## Caenorhabditis elegans mtm-1 – Phosphatidylinositol-3,5-bisphosphate 3-phosphatase mtm-1

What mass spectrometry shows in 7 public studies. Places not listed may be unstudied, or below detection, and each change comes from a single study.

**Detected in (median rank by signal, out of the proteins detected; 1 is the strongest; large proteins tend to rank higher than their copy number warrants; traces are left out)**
  whole animal	no. 2300 of 5000 (3 studies, 2100 to 3000)
  L4 larva	no. 3100 of 6000 (1 study)
  whole body	no. 3500 of 5300 (1 study)

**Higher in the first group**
  day 6 vs day 0, wild type — insoluble protein aggregates from Caenorhabditis elegans — 1.8-fold (n=3)

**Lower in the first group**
  tif-1A RNAi vs control RNAi at adult day 12 — whole adult Caenorhabditis elegans worms fed E. coli HT115 — 1.6-fold (n=5)

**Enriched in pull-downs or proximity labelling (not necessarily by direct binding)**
  TurboID::NPP-14 pull-down vs TurboID::PIE-1 3'UTR control — TurboID proximity-labelling pull-downs from adult Caenorhabditis elegans — 2.1-fold (n=3)